**KNTC1, Kinetochore associated 1 in Sus scrofa**

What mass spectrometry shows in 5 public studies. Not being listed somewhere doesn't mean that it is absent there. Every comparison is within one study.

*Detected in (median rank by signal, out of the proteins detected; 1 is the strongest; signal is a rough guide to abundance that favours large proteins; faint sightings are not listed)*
anterior pituitary cells — rank 1100 of 6400 (1 study)
oocytes — rank 1100 of 1700 (1 study)
pancreatic ductal organoids — rank 2900 of 8300 (1 study)
cecum — rank 2300 of 3500 (1 study)
pancreas — rank 3300 of 6000 (1 study)